# YMR090W (UPF0659 protein YMR090W), Saccharomyces cerevisiae [Q04304]

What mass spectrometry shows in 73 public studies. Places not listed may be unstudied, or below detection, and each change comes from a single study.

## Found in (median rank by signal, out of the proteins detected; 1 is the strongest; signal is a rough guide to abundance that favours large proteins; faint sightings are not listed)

  meiotic cells [no. 540 of 2600 (1 study)]
  colonies [no. 760 of 2500 (1 study)]
  cultured cells [no. 1100 of 3200 (63 studies, middle half 630 to 1600)]

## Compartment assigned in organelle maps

  cytosol [yeast cells]

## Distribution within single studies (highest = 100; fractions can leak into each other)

  fractions of cultured cells: whole 100, ER membranes, Rtn1 immunoisolation 19, crude membranes 18, carbonate-washed membranes 13
  fractions of cultured cells: 30 kDa filter retentate 100, 50 kDa filter retentate 29, 100 kDa filter retentate 23

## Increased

  tunicamycin (4 h) vs untreated [wild-type Saccharomyces cerevisiae cells grown in SCD medium]: quantified only in WT tunicamycin 4 h (n=4)
  tunicamycin (4 h) vs untreated, in rpn4 deletion cells [wild-type Saccharomyces cerevisiae cells grown in SCD medium]: 100x (n=4)
  37 °C for 30 min vs 25 °C [soluble fraction of Saccharomyces cerevisiae cultures]: 2.9x (n=6)
  37 °C for 30 min then recovery at 25 °C vs 25 °C [soluble fraction of Saccharomyces cerevisiae cultures]: 3.4x (n=3)
  nitrogen limitation (C/N 30) vs carbon limitation [Saccharomyces cerevisiae chemostat cultures at dilution rate 0.2 per hour]: 4.5x (n=2)
  nitrogen limitation (C/N 50) vs carbon limitation [Saccharomyces cerevisiae chemostat cultures at dilution rate 0.2 per hour]: 10x (n=2)
  nitrogen limitation (C/N 115) vs carbon limitation [Saccharomyces cerevisiae chemostat cultures at dilution rate 0.2 per hour]: 7x (n=2)
  heat stress 37 °C for 30 min vs 25 °C, both with bortezomib [Saccharomyces cerevisiae cells in culture, treated with bortezomib]: 2.8x (n=3)
  ups1Δ vs wild type [Saccharomyces cerevisiae cells grown in synthetic complete glucose medium]: 3x (n=4)
  42 °C for 60 min vs 25 °C, wild type [Saccharomyces cerevisiae cells]: 4.7x (n=3)
  37 °C for 60 min vs 25 °C, wild type [Saccharomyces cerevisiae cells]: 4.8x (n=2)
  10 h vs 0 h in sporulation medium [diploid SK1 budding yeast cells]: 1.8x (n=3)
  GC7 vs no GC7, both in spe1 deletion under 6 h nitrogen starvation [Saccharomyces cerevisiae BY4741 yeast cells]: 1.6x (n=4)
  nocodazole mitotic arrest (90 min) vs early S-phase (30 min) after release from G1 [W303 Saccharomyces cerevisiae cells synchronized in G1 with alpha factor and released]: 1.3x (n=3)
  41°C for 4 h vs 25°C, in wild-type [Saccharomyces cerevisiae BY4741 cells grown in YPD]: 2.4x (n=3)
  2 h glycerol at 37°C vs glucose, wild type [Saccharomyces cerevisiae BY4741 cells]: 2.5x (n=4)
  desiccated and rehydrated soluble fraction vs total lysate [clarified lysate of Saccharomyces cerevisiae BY4742 cells from log-phase culture]: 2.4x (n=3)
  8 mM DTT (2 h) vs untreated [whole-cell homogenate of Saccharomyces cerevisiae (strain SSY122) cells grown in SCD medium]: quantified only in DTT (n=3)
  2 ug/ml tunicamycin (3 h) vs untreated [whole-cell homogenate of Saccharomyces cerevisiae (strain SSY122) cells grown in SCD medium]: quantified only in tunicamycin (n=3)
  ethanol vs glucose as carbon source, wild type [Saccharomyces cerevisiae cells]: 23x (n=4)
  prior heat shock vs no heat shock, 1 h glucose starvation [haploid Saccharomyces cerevisiae cells grown in SCD medium]: 3.1x (n=4)
  prior heat shock vs no heat shock, 20 h glucose starvation [haploid Saccharomyces cerevisiae cells grown in SCD medium]: 2.5x (n=4)
  prior heat shock vs no heat shock, 1 h glucose starvation with antimycin A [haploid Saccharomyces cerevisiae cells grown in SCD medium]: 2.6x (n=4)
  prior heat shock vs no heat shock, 20 h glucose starvation with antimycin A [haploid Saccharomyces cerevisiae cells grown in SCD medium]: 2.1x (n=4)

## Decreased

  whi2 deletion vs wild type [Saccharomyces cerevisiae P1 strain colonies grown 4 days on GMA medium]: 1.7x (n=3)
  psr1 psr2 double deletion vs wild type [Saccharomyces cerevisiae P1 strain colonies grown 4 days on GMA medium]: 2x (n=3)
  glycerol-evolved clones vs parental strain, grown in the glycerol evolution medium [diploid wine yeast Saccharomyces cerevisiae cultures grown in the glycerol evolution medium (glycerol, phenylalanine, threonine)]: 2.2x (n=3)
  Hsf1 depletion with Msn2/Msn4 deletion vs wild type, at 37 °C for 60 min [Saccharomyces cerevisiae cells]: 16x (n=2)
  Hsf1 depletion with Msn2/Msn4 deletion vs wild type, at 42 °C for 60 min [Saccharomyces cerevisiae cells]: 190x (n=3)
  2 h recovery vs YPE growth, wild type [Saccharomyces cerevisiae cells]: 1.7x (n=3)
  pho81 deletion vs wild type, both under phosphate starvation [Saccharomyces cerevisiae W303-derived yeast cells]: 1.9x (n=3)
  atg13 pho81 double deletion vs wild type, both under phosphate starvation [Saccharomyces cerevisiae W303-derived yeast cells]: 1.9x (n=3)
  atg13 deletion vs wild type, both under nitrogen starvation [Saccharomyces cerevisiae W303-derived yeast cells]: 2.8x (n=3)
  atg13 pho81 double deletion vs wild type, both under nitrogen starvation [Saccharomyces cerevisiae W303-derived yeast cells]: 3x (n=3)
  Su9 presequence-Mge1 vs native Mge1, both under PSD1 overexpression stress [whole-cell lysates of W303 yeast expressing V5-Pdr3]: 2x (n=3)
  oleate vs glucose as carbon source [whole cells of Saccharomyces cerevisiae strain BY4741]: 3.9x (n=4)
  glucose starvation in SC medium for 1 h vs exponential growth in glucose medium [haploid Saccharomyces cerevisiae cells grown in SCD medium]: 1.9x (n=4)